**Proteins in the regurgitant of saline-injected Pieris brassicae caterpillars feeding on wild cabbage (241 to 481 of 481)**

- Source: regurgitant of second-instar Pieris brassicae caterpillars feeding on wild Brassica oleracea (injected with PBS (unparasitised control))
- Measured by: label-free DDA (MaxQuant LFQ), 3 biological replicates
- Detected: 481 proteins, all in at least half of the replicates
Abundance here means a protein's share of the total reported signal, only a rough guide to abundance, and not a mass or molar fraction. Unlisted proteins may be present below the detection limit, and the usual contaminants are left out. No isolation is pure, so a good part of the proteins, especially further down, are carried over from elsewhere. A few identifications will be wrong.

| gene or accession | protein | organism | abundance (ppm) | detected in |
| --- | --- | --- | --- | --- |
| A0A9P0TUD4 | unnamed protein product | Pieris brassicae | 120 | 3/3 |
| A0A9P0X7J4 | peritrophin-1-like | Pieris brassicae | 120 | 3/3 |
| A0A0D3B6G1 | Aconitase A/isopropylmalate dehydratase small subunit swivel domain-containing protein | Brassica oleracea | 110 | 3/3 |
| A0A0D3DAG3 | Ribulose bisphosphate carboxylase large chain | Brassica oleracea | 110 | 3/3 |
| A0A0D3CAQ3 | Glyceraldehyde-3-phosphate dehydrogenase | Brassica oleracea | 110 | 3/3 |
| A0A0D3A3E9 | Thioredoxin domain-containing protein | Brassica oleracea | 110 | 3/3 |
| A0A0D3DXE1 | apyrase | Brassica oleracea | 110 | 3/3 |
| A0A0D3BZB9 | Phosphoglycolate phosphatase | Brassica oleracea | 110 | 3/3 |
| A0A0D3AK68 | Germin-like protein | Brassica oleracea | 110 | 2/3 |
| A0A0D3AXH4 | MATH domain-containing protein | Brassica oleracea | 110 | 3/3 |
| A0A0D3BP43 | Embryo-specific protein ATS3A | Brassica oleracea | 110 | 3/3 |
| A0A9P0TLU3 | Carboxylic ester hydrolase | Pieris brassicae | 110 | 3/3 |
| A0A0D3BS08 | FAD-binding PCMH-type domain-containing protein | Brassica oleracea | 110 | 3/3 |
| A0A0D3C734 | Germin-like protein | Brassica oleracea | 110 | 3/3 |
| A0A0D3B7Z2 | (S)-ureidoglycine aminohydrolase cupin domain-containing protein | Brassica oleracea | 110 | 2/3 |
| A0A0D3DP01 | Protein kinase domain-containing protein | Brassica oleracea | 110 | 3/3 |
| A0A0D3DTJ6 | Ferritin | Brassica oleracea | 110 | 3/3 |
| A0A0D3DCU5 | DUF642 domain-containing protein | Brassica oleracea | 110 | 3/3 |
| A0A0D3BL43 | Aminotransferase class I/classII domain-containing protein | Brassica oleracea | 100 | 3/3 |
| A0A0D3E225 | glutamate-1-semialdehyde 2,1-aminomutase | Brassica oleracea | 100 | 3/3 |
| A0A9P0TGI3 | unnamed protein product | Pieris brassicae | 100 | 3/3 |
| A0A9P0T5T8 | chitin deacetylase 1 isoform X2 | Pieris brassicae | 100 | 3/3 |
| A0A0D3D0E1 | MATH domain-containing protein | Brassica oleracea | 100 | 3/3 |
| A0A0D3BUR1 | Cysteine protease | Brassica oleracea | 100 | 3/3 |
| A0A0D3EGD3 | Peptidase A1 domain-containing protein | Brassica oleracea | 100 | 3/3 |
| A0A0D3C7K6 | Coenzyme F420 hydrogenase/dehydrogenase beta subunit C-terminal domain-containing protein | Brassica oleracea | 99 | 3/3 |
| A0A0D3BK57 | Photosystem II CP47 reaction center protein | Brassica oleracea | 98 | 2/3 |
| A0A0D3BF77 | Bifunctional inhibitor/plant lipid transfer protein/seed storage helical domain-containing protein | Brassica oleracea | 97 | 3/3 |
| A0A9P0TI04 | trypsin, alkaline A-like isoform X2 | Pieris brassicae | 95 | 3/3 |
| A0A9P0XH25 | transferrin-like | Pieris brassicae | 94 | 3/3 |
| A0A9P0XBL3 | protein 5NUC-like isoform X5 | Pieris brassicae | 94 | 3/3 |
| A0A0D3CN76 | DJ-1/PfpI domain-containing protein | Brassica oleracea | 94 | 3/3 |
| A0A9P0XG69 | Cytosolic fatty-acid binding proteins domain-containing protein | Pieris brassicae | 93 | 3/3 |
| A0A9P0T8E6 | antichymotrypsin-2-like isoform X4 | Pieris brassicae | 93 | 3/3 |
| A0A0D3B0Y3 | Cytochrome b-c1 complex subunit Rieske, mitochondrial | Brassica oleracea | 93 | 3/3 |
| A0A0D3EGE9 | Fibronectin type III-like domain-containing protein | Brassica oleracea | 91 | 3/3 |
| A0A0D3E2H3 | Subtilisin-like protease | Brassica oleracea | 89 | 3/3 |
| A0A0D3C169 | Peroxidase | Brassica oleracea | 88 | 3/3 |
| A0A0D3BRD3 | S-adenosylmethionine synthase | Brassica oleracea | 87 | 3/3 |
| A0A9P0TU37 | unnamed protein product | Pieris brassicae | 86 | 3/3 |
| A0A0D3B8E0 | Arginase | Brassica oleracea | 85 | 3/3 |
| A0A0D3CM29 | glucan endo-1,3-beta-D-glucosidase | Brassica oleracea | 85 | 3/3 |
| A0A0D3BYS9 | AMP-dependent synthetase/ligase domain-containing protein | Brassica oleracea | 82 | 3/3 |
| A0A9P0U243 | Uncharacterized protein | Pieris brassicae | 81 | 3/3 |
| A0A9P0X244 | lipase 3-like | Pieris brassicae | 79 | 3/3 |
| A0A0D3ATV1 | Phytocyanin domain-containing protein | Brassica oleracea | 78 | 3/3 |
| A0A9P0TUR8 | membrane alanyl aminopeptidase-like | Pieris brassicae | 78 | 3/3 |
| A0A0D3AVE4 | Knottin scorpion toxin-like domain-containing protein | Brassica oleracea | 77 | 3/3 |
| A0A0D3CLB6 | Superoxide dismutase | Brassica oleracea | 76 | 3/3 |
| A0A0D3CYU7 | Glycerate dehydrogenase | Brassica oleracea | 76 | 3/3 |
| A0A0D3E209 | Nucleoside diphosphate kinase | Brassica oleracea | 76 | 3/3 |
| A0A9P0TAJ9 | vanin-like protein 1 isoform X2 | Pieris brassicae | 75 | 3/3 |
| A0A0D3CXS1 | thioglucosidase | Brassica oleracea | 74 | 3/3 |
| A0A0D3ANP5 | Urease | Brassica oleracea | 73 | 3/3 |
| A0A0D2ZQG6 | Ribulose bisphosphate carboxylase large chain | Brassica oleracea | 73 | 3/3 |
| A0A0D3D5Z6 | Uncharacterized protein | Brassica oleracea | 73 | 3/3 |
| A0A9P0TAR4 | Partial AB-hydrolase lipase domain-containing protein | Pieris brassicae | 71 | 3/3 |
| A0A0D3BJ97 | Peptidyl-prolyl cis-trans isomerase | Brassica oleracea | 69 | 3/3 |
| A0A0D3EGD4 | Peptidase A1 domain-containing protein | Brassica oleracea | 68 | 3/3 |
| A0A0D3CC61 | Dipeptidylpeptidase IV N-terminal domain-containing protein | Brassica oleracea | 67 | 3/3 |
| A0A0D3A305 | Cytosol aminopeptidase domain-containing protein | Brassica oleracea | 67 | 3/3 |
| A0A0D3AIU4 | quinol--cytochrome-c reductase | Brassica oleracea | 67 | 3/3 |
| A0A0D3DF69 | FAD-binding PCMH-type domain-containing protein | Brassica oleracea | 67 | 3/3 |
| A0A0D3DVQ0 | Cytosol aminopeptidase domain-containing protein | Brassica oleracea | 67 | 3/3 |
| A0A9P0XFA6 | unnamed protein product | Pieris brassicae | 66 | 3/3 |
| A0A0D3E625 | GDSL esterase/lipase At5g03610-like | Brassica oleracea | 65 | 3/3 |
| A0A0D3BIW2 | Uncharacterized protein | Brassica oleracea | 64 | 3/3 |
| A0A0D3DIM7 | Peptidase A1 domain-containing protein | Brassica oleracea | 64 | 3/3 |
| A0A0D2ZQS7 | Uncharacterized protein | Brassica oleracea | 64 | 3/3 |
| A0A0D3E6B9 | S-(hydroxymethyl)glutathione dehydrogenase | Brassica oleracea | 63 | 3/3 |
| A0A0D3A3E1 | Uncharacterized protein | Brassica oleracea | 63 | 3/3 |
| A0A0D3DTG9 | Sedoheptulose-1,7-bisphosphatase, chloroplastic | Brassica oleracea | 63 | 3/3 |
| A0A9P0TFS4 | apyrase-like | Pieris brassicae | 63 | 3/3 |
| A0A0D3CFB6 | Photosystem II CP43 reaction center protein | Brassica oleracea | 63 | 3/3 |
| A0A9P0TU77 | zinc carboxypeptidase-like | Pieris brassicae | 63 | 3/3 |
| A0A0D3BCE7 | MATH domain-containing protein | Brassica oleracea | 62 | 3/3 |
| A0A0D3CZW5 | Peroxidase | Brassica oleracea | 62 | 3/3 |
| A0A0D3CDR3 | Glycine cleavage system H protein | Brassica oleracea | 62 | 3/3 |
| A0A0D2ZWF0 | Bifunctional inhibitor/plant lipid transfer protein/seed storage helical domain-containing protein | Brassica oleracea | 62 | 3/3 |
| A0A0D3AKA2 | beta-glucosidase | Brassica oleracea | 61 | 3/3 |
| A0A0D3CLV2 | phosphoglycerate mutase (2,3-diphosphoglycerate-independent) | Brassica oleracea | 61 | 3/3 |
| A0A0D3EHV1 | aspartyl aminopeptidase | Brassica oleracea | 61 | 3/3 |
| A0A9P0TKP1 | unnamed protein product | Pieris brassicae | 61 | 3/3 |
| A0A0D3A7J3 | AB hydrolase-1 domain-containing protein | Brassica oleracea | 59 | 3/3 |
| A0A0D3B9K2 | 5-methyltetrahydropteroyltriglutamate--homocysteine S-methyltransferase | Brassica oleracea | 59 | 3/3 |
| A0A0D3DT59 | Chlorophyll a-b binding protein, chloroplastic | Brassica oleracea | 58 | 2/3 |
| A0A0D3D3Z5 | Ferredoxin--nitrite reductase, chloroplastic | Brassica oleracea | 56 | 3/3 |
| A0A0D3E2Y9 | Ferredoxin--nitrite reductase, chloroplastic | Brassica oleracea | 55 | 3/3 |
| A0A0D3C4U5 | NAD(P)-binding domain-containing protein | Brassica oleracea | 54 | 3/3 |
| A0A0D3BEA0 | Thioredoxin reductase | Brassica oleracea | 54 | 3/3 |
| A0A0D3BBP3 | Pectate lyase superfamily protein domain-containing protein | Brassica oleracea | 54 | 3/3 |
| A0A0D3D580 | Glutathione reductase | Brassica oleracea | 54 | 3/3 |
| A0A9P0TXA8 | retinoid-inducible serine carboxypeptidase-like | Pieris brassicae | 53 | 3/3 |
| A0A9P0TBW4 | pancreatic triacylglycerol lipase-like | Pieris brassicae | 53 | 3/3 |
| A0A9P0TVT1 | probable medium-chain specific acyl-CoA dehydrogenase, mitochondrial isoform X3 | Pieris brassicae | 52 | 3/3 |
| A0A9P0TP07 | Fanconi anemia group I protein homolog | Pieris brassicae | 52 | 3/3 |
| A0A0D3DTJ3 | Glucose-methanol-choline oxidoreductase N-terminal domain-containing protein | Brassica oleracea | 52 | 3/3 |
| A0A9P0TCL4 | collagenase-like | Pieris brassicae | 51 | 3/3 |
| A0A0D3C007 | Embryo surrounding factor 1 brassicaceae domain-containing protein | Brassica oleracea | 51 | 3/3 |
| A0A0D3CJH0 | Uncharacterized protein | Brassica oleracea | 51 | 3/3 |
| XP_045518565.1 | membrane alanyl aminopeptidase-like | Pieris brassicae | 49 | 3/3 |
| A0A9P0TP10 | fibroin light chain-like | Pieris brassicae | 49 | 3/3 |
| A0A9P0XFE5 | Peptidase S1 domain-containing protein | Pieris brassicae | 49 | 3/3 |
| A0A9P0TP53 | chymotrypsin-2-like | Pieris brassicae | 48 | 3/3 |
| A0A0D3C2E2 | Ferredoxin | Brassica oleracea | 47 | 3/3 |
| A0A0D3A1T9 | Cyclase family protein | Brassica oleracea | 47 | 2/3 |
| A0A9P0TDY9 | nucleoside diphosphate kinase | Pieris brassicae | 46 | 2/3 |
| A0A0D3BY35 | beta-galactosidase | Brassica oleracea | 46 | 3/3 |
| A0A0D3CGY3 | malate dehydrogenase | Brassica oleracea | 45 | 3/3 |
| A0A0D3D102 | GDSL esterase/lipase EXL3 | Brassica oleracea | 44 | 3/3 |
| A0A0D3E204 | Calcineurin-like phosphoesterase domain-containing protein | Brassica oleracea | 44 | 3/3 |
| A0A9P0SKC4 | neutral ceramidase-like | Pieris brassicae | 43 | 3/3 |
| A0A0D3DZR9 | Rhodanese domain-containing protein | Brassica oleracea | 43 | 3/3 |
| A0A9P0TK51 | putative aminopeptidase W07G4.4 | Pieris brassicae | 42 | 3/3 |
| A0A0D3DLJ2 | PSI subunit V | Brassica oleracea | 42 | 3/3 |
| A0A0D3DUU3 | Cysteine synthase | Brassica oleracea | 42 | 3/3 |
| A0A0D3DTV7 | glucan endo-1,3-beta-D-glucosidase | Brassica oleracea | 42 | 3/3 |
| A0A0D3CYT5 | Alpha-L-fucosidase | Brassica oleracea | 42 | 3/3 |
| A0A0D3DGR9 | Acid phosphatase | Brassica oleracea | 42 | 2/3 |
| A0A0D3B2Y6 | Sialidase domain-containing protein | Brassica oleracea | 41 | 3/3 |
| A0A0D3B4P8 | Caleosin | Brassica oleracea | 40 | 3/3 |
| A0A0D3A461 | Cell wall hydroxyproline-rich glycoprotein | Brassica oleracea | 40 | 3/3 |
| A0A0D3D0C7 | Uncharacterized protein | Brassica oleracea | 40 | 2/3 |
| A0A0D3CQA9 | thioglucosidase | Brassica oleracea | 39 | 3/3 |
| A0A0D3EDK8 | Aldehyde oxidase | Brassica oleracea | 39 | 2/3 |
| A0A0D3B0N8 | alpha-glucosidase | Brassica oleracea | 38 | 3/3 |
| A0A0D3A5E9 | Thaumatin-like protein | Brassica oleracea | 38 | 3/3 |
| A0A0D3C6V1 | Subtilisin-like protease | Brassica oleracea | 38 | 3/3 |
| A0A0D3DX16 | Uncharacterized protein | Brassica oleracea | 38 | 3/3 |
| A0A9P0XGJ4 | fatty acid-binding protein 2-like | Pieris brassicae | 38 | 2/3 |
| A0A0D3B8Y1 | Nitrogen regulatory protein P-II homolog | Brassica oleracea | 37 | 2/3 |
| A0A0D3AK12 | Uncharacterized protein | Brassica oleracea | 36 | 3/3 |
| A0A0D3B589 | phosphopyruvate hydratase | Brassica oleracea | 36 | 3/3 |
| A0A0D3BD26 | Cell wall hydroxyproline-rich glycoprotein | Brassica oleracea | 36 | 3/3 |
| A0A0D3ACP5 | thioglucosidase | Brassica oleracea | 36 | 3/3 |
| A0A9P0X1L7 | unnamed protein product | Pieris brassicae | 36 | 3/3 |
| A0A0D3A2C6 | Glycine cleavage system P protein | Brassica oleracea | 35 | 3/3 |
| A0A0D3BBN6 | TCTP domain-containing protein | Brassica oleracea | 34 | 2/3 |
| A0A0D3C8L3 | Superoxide dismutase | Brassica oleracea | 34 | 2/3 |
| A0A0D3C5M9 | Embryo-specific protein ATS3A | Brassica oleracea | 34 | 3/3 |
| A0A0D3A0Z5 | Glutathione hydrolase | Brassica oleracea | 34 | 3/3 |
| A0A0D3BY37 | beta-galactosidase | Brassica oleracea | 34 | 3/3 |
| A0A0D3AEF6 | thioredoxin-dependent peroxiredoxin | Brassica oleracea | 33 | 3/3 |
| A0A0D3DLV7 | Cysteine synthase | Brassica oleracea | 33 | 3/3 |
| XP_045524890.1 | venom serine protease-like isoform X2 | Pieris brassicae | 33 | 3/3 |
| A0A9P0XES3 | aldehyde dehydrogenase 1A1-like | Pieris brassicae | 32 | 2/3 |
| A0A9P0SU42 | apolipoprotein D-like isoform X2 | Pieris brassicae | 32 | 2/3 |
| A0A0D3AHZ4 | ubiquitinyl hydrolase 1 | Brassica oleracea | 32 | 3/3 |
| A0A0D3C665 | 6,7-dimethyl-8-ribityllumazine synthase | Brassica oleracea | 31 | 3/3 |
| A0A0D3D4D5 | Proteasome subunit alpha type | Brassica oleracea | 31 | 2/3 |
| A0A0D3CLT0 | Chlorophyll a-b binding protein, chloroplastic | Brassica oleracea | 31 | 3/3 |
| A0A9P0XCD1 | Proteasome subunit alpha type | Pieris brassicae | 30 | 2/3 |
| A0A0D3D4D2 | Subtilisin-like protease | Brassica oleracea | 30 | 3/3 |
| A0A0D3CP16 | Carbonic anhydrase | Brassica oleracea | 30 | 3/3 |
| A0A9P0THR3 | Enolase | Pieris brassicae | 30 | 2/3 |
| A0A0D3AFU0 | thioglucosidase | Brassica oleracea | 30 | 3/3 |
| A0A9P0TG44 | carboxypeptidase B-like | Pieris brassicae | 30 | 3/3 |
| A0A9P0TVA8 | Aminopeptidase | Pieris brassicae | 29 | 3/3 |
| A0A0D3DTJ5 | Peptidyl-prolyl cis-trans isomerase | Brassica oleracea | 29 | 3/3 |
| A0A0D3DZW5 | Glycoside hydrolase family 19 catalytic domain-containing protein | Brassica oleracea | 29 | 3/3 |
| A0A0D3DFI6 | dihydroorotase | Brassica oleracea | 29 | 3/3 |
| A0A0D3A4N3 | tripeptidyl-peptidase II | Brassica oleracea | 29 | 3/3 |
| A0A0D3B8U3 | DUF538 domain-containing protein | Brassica oleracea | 29 | 3/3 |
| A0A0D3D548 | dihydroxy-acid dehydratase | Brassica oleracea | 28 | 3/3 |
| A0A0D3BF28 | Fibronectin type III-like domain-containing protein | Brassica oleracea | 28 | 2/3 |
| A0A0D3CVZ7 | Glutathione S-transferase | Brassica oleracea | 28 | 2/3 |
| A0A9P0TAQ7 | Uncharacterized protein | Pieris brassicae | 27 | 2/3 |
| A0A0D3B7R1 | Aspartyl aminopeptidase | Brassica oleracea | 26 | 3/3 |
| A0A0D3DE76 | Uncharacterized protein | Brassica oleracea | 26 | 3/3 |
| A0A9P0TQB1 | DNA/RNA non-specific endonuclease/pyrophosphatase/phosphodiesterase domain-containing protein | Pieris brassicae | 25 | 2/3 |
| A0A9P0TUJ8 | unnamed protein product | Pieris brassicae | 25 | 3/3 |
| A0A9P0TDA4 | cytochrome c | Pieris brassicae | 25 | 3/3 |
| A0A9P0X9H9 | unnamed protein product | Pieris brassicae | 25 | 2/3 |
| A0A9P0XGP0 | MD-2-related lipid-recognition domain-containing protein | Pieris brassicae | 25 | 3/3 |
| A0A0D3BMB7 | Uncharacterized protein | Brassica oleracea | 24 | 3/3 |
| A0A0D3BTB8 | Aspartate aminotransferase | Brassica oleracea | 24 | 3/3 |
| A0A9P0XBN3 | glyceraldhyde-3-phosphate dehydrogenase, partial | Pieris brassicae | 24 | 2/3 |
| A0A0D3CAZ1 | Ribokinase | Brassica oleracea | 24 | 3/3 |
| A0A0D3CTI0 | Fructose-bisphosphate aldolase | Brassica oleracea | 23 | 3/3 |
| A0A0D3EID2 | NAD(P)-binding domain-containing protein | Brassica oleracea | 23 | 3/3 |
| A0A0D3CI20 | MATH domain-containing protein | Brassica oleracea | 23 | 3/3 |
| A0A0D3CEA9 | Uncharacterized protein | Brassica oleracea | 23 | 3/3 |
| A0A0D3B4A5 | glutathione transferase | Brassica oleracea | 23 | 2/3 |
| A0A0D3C5V0 | Ferritin | Brassica oleracea | 22 | 2/3 |
| A0A0D3D4E9 | Aconitate hydratase | Brassica oleracea | 22 | 3/3 |
| A0A0D3C7E8 | FAS1 domain-containing protein | Brassica oleracea | 22 | 2/3 |
| A0A0D3AL93 | AB hydrolase-1 domain-containing protein | Brassica oleracea | 22 | 3/3 |
| A0A0D3AB54 | Dienelactone hydrolase domain-containing protein | Brassica oleracea | 21 | 2/3 |
| A0A0D2ZRT1 | CN hydrolase domain-containing protein | Brassica oleracea | 21 | 3/3 |
| A0A0D3DFA0 | Uncharacterized protein | Brassica oleracea | 20 | 3/3 |
| A0A9P0T9R9 | carboxypeptidase B-like | Pieris brassicae | 19 | 2/3 |
| A0A0D2ZVZ4 | Methylenetetrahydrofolate reductase | Brassica oleracea | 19 | 2/3 |
| A0A0D3EHU5 | assimilatory sulfite reductase (ferredoxin) | Brassica oleracea | 19 | 2/3 |
| A0A0D3AQX7 | DNA/RNA-binding protein Alba-like domain-containing protein | Brassica oleracea | 19 | 2/3 |
| A0A0D3A874 | Alpha-amylase | Brassica oleracea | 18 | 3/3 |
| A0A0D3DDY1 | GDP-mannose 4,6-dehydratase | Brassica oleracea | 18 | 3/3 |
| A0A0D3E266 | Fibronectin type III-like domain-containing protein | Brassica oleracea | 18 | 3/3 |
| A0A9P0X7M6 | Cadherin domain-containing protein | Pieris brassicae | 18 | 3/3 |
| A0A0D3CND4 | Carbonic anhydrase | Brassica oleracea | 18 | 2/3 |
| A0A9P0SZJ4 | calreticulin | Pieris brassicae | 17 | 2/3 |
| A0A0D3D6F3 | Uncharacterized protein | Brassica oleracea | 17 | 2/3 |
| A0A0D3CQN2 | Malate dehydrogenase | Brassica oleracea | 16 | 3/3 |
| A0A0D3ABL3 | thioglucosidase | Brassica oleracea | 16 | 2/3 |
| A0A0D3CL97 | Clathrin heavy chain | Brassica oleracea | 16 | 2/3 |
| A0A0D3CIC3 | Branched-chain-amino-acid transaminase | Brassica oleracea | 16 | 2/3 |
| A0A0D3CL28 | 3-5 exonuclease domain-containing protein | Brassica oleracea | 16 | 2/3 |
| A0A0D3C3N7 | Epithiospecifier protein | Brassica oleracea | 15 | 2/3 |
| A0A9P0T8X1 | Uncharacterized protein | Pieris brassicae | 15 | 3/3 |
| A0A0D3ACW2 | Stress-response A/B barrel domain-containing protein | Brassica oleracea | 15 | 2/3 |
| A0A0D3CZS0 | Plastocyanin-like domain-containing protein | Brassica oleracea | 15 | 3/3 |
| A0A9P0SGN9 | Protein croquemort | Pieris brassicae | 15 | 2/3 |
| A0A0D3EF71 | glucan endo-1,3-beta-D-glucosidase | Brassica oleracea | 15 | 2/3 |
| A0A0D3BJY4 | Xaa-Pro aminopeptidase P | Brassica oleracea | 13 | 3/3 |
| A0A0D3D5H5 | Plastid lipid-associated protein/fibrillin conserved domain-containing protein | Brassica oleracea | 13 | 3/3 |
| A0A9P0TCN3 | aldo-keto reductase AKR2E4-like | Pieris brassicae | 13 | 2/3 |
| A0A0D3BFI2 | Calcineurin-like phosphoesterase domain-containing protein | Brassica oleracea | 13 | 3/3 |
| A0A0D3AZU9 | mannosyl-glycoprotein endo-beta-N-acetylglucosaminidase | Brassica oleracea | 13 | 3/3 |
| A0A0D3ECI2 | Peptidyl-prolyl cis-trans isomerase | Brassica oleracea | 12 | 2/3 |
| A0A0D3DZW9 | S-adenosylmethionine synthase | Brassica oleracea | 12 | 2/3 |
| A0A0D3BPU9 | thioglucosidase | Brassica oleracea | 12 | 3/3 |
| A0A0D3EDB9 | Stress-response A/B barrel domain-containing protein | Brassica oleracea | 11 | 2/3 |
| A0A0D3CZJ1 | non-specific serine/threonine protein kinase | Brassica oleracea | 11 | 2/3 |
| A0A0D3BG61 | FAS1 domain-containing protein | Brassica oleracea | 11 | 2/3 |
| A0A0D3CQY3 | Uncharacterized protein | Brassica oleracea | 11 | 2/3 |
| A0A0D2ZZX4 | thioglucosidase | Brassica oleracea | 11 | 2/3 |
| A0A0D3A177 | Formamidase | Brassica oleracea | 8.9 | 2/3 |
| A0A0D3CA22 | apyrase | Brassica oleracea | 8.5 | 2/3 |
| A0A0D3B420 | Clp R domain-containing protein | Brassica oleracea | 8 | 2/3 |
| A0A0D3C468 | FAD-binding PCMH-type domain-containing protein | Brassica oleracea | 8 | 2/3 |
| A0A0D3C542 | Jacalin-type lectin domain-containing protein | Brassica oleracea | 7.4 | 2/3 |
| A0A0D3B5L9 | Peroxidase | Brassica oleracea | 6.9 | 3/3 |
| A0A0D3BJ03 | Pyruvate dehydrogenase E1 component subunit beta | Brassica oleracea | 6.7 | 2/3 |
| A0A0D3B8T1 | glutathione transferase | Brassica oleracea | 6.4 | 2/3 |
| A0A0D3BPM1 | Cysteine synthase | Brassica oleracea | 6 | 2/3 |
| A0A0D3C1Q3 | NADP-dependent glyceraldehyde-3-phosphate dehydrogenase | Brassica oleracea | 5.9 | 2/3 |
| A0A0D3C912 | glutathione transferase | Brassica oleracea | 5.7 | 2/3 |
| A0A0D3CGL2 | Starch synthase, chloroplastic/amyloplastic | Brassica oleracea | 5.6 | 2/3 |
| A0A0D3D8D6 | Succinate dehydrogenase [ubiquinone] flavoprotein subunit, mitochondrial | Brassica oleracea | 5.4 | 2/3 |
| A0A0D3DKC0 | Serine hydroxymethyltransferase | Brassica oleracea | 5 | 2/3 |
| A0A0D3BMX6 | Amine oxidase | Brassica oleracea | 4.6 | 2/3 |
| A0A9P0SGT9 | short-chain specific acyl-CoA dehydrogenase, mitochondrial-like isoform X2 | Pieris brassicae | 1.9 | 2/3 |